== Toxoplasma gondii RuvB family 2 protein (TGGT1_288860) [A0A125YQV7] ==

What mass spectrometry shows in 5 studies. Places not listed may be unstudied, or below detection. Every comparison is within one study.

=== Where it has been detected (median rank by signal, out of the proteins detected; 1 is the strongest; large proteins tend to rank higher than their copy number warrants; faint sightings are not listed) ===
- tachyzoites  rank 760 of 4400 (3 studies, 700 to 820)
- cultured cells  rank 710 of 2600 (1 study)

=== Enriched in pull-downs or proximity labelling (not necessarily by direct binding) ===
- TgTEP-TurboID vs wild type, 30 min biotin [streptavidin pull-downs of biotinylated proteins from Toxoplasma gondii RH tachyzoites]: 6.3-fold (n=3)